# 26S proteasome non-ATPase regulatory subunit 13 (Rpn9) in Drosophila melanogaster

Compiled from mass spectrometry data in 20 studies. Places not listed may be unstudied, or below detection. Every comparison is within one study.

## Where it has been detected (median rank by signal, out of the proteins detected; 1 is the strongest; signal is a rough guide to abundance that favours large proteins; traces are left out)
• S2R+ cells  no. 320 of 4200 (1 study)
• prepupa  no. 480 of 6900 (1 study)
• testis  no. 500 of 5700 (1 study)
• embryo  no. 360 of 1600 (1 study)
• S2 cells  no. 330 of 1400 (1 study)
• S2 cells (Drosophila melanogaster with Cricket paralysis virus)  no. 330 of 1400 (1 study)
• midgut  no. 420 of 1400 (3 studies, 350 to 840)
• larva  no. 800 of 5100 (2 studies, 580 to 1000)
• trachea  no. 310 of 700 (1 study)
• flight muscle  no. 590 of 2200 (1 study)
• whole body  no. 750 of 3100 (3 studies, 300 to 790)
• head  no. 1200 of 5300 (3 studies, 860 to 1200)
• male accessory gland  no. 920 of 1600 (1 study)

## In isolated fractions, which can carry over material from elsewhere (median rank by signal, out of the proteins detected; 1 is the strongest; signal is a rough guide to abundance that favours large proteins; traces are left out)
• L2-4 cells, cytoplasm  no. 210 of 3300 (1 study)
• L2-4 cells, membranes  no. 260 of 3900 (1 study)
• L2-4 cells, soluble nuclear extract  no. 440 of 3800 (1 study)
• L2-4 cells, chromatin  no. 530 of 3400 (1 study)
• L2-4 cells, final pellet  no. 610 of 3300 (1 study)

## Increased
• P. entomophila infection (6 h) vs uninfected — dissected guts of adult male Drosophila melanogaster — 1.8× (n=5)
• P. entomophila infection (16 h) vs uninfected — dissected guts of adult male Drosophila melanogaster — 1.8× (n=5)
• P. entomophila infection (16 h) vs uninfected — dissected guts of adult female Drosophila melanogaster — 1.8× (n=5)
• salm knockdown vs wild type — indirect flight muscles of adult Drosophila melanogaster — 1.9× (n=2)

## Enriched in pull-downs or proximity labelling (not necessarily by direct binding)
• anti-dCoREST pull-down vs IgG control — anti-dCoREST pull-downs from nuclear extracts of Drosophila melanogaster S2 cells — quantified only in anti-dCoREST (n=4)

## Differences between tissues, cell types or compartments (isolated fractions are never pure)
• jump muscle vs flight muscle — Drosophila melanogaster — 1.3× higher (n=2)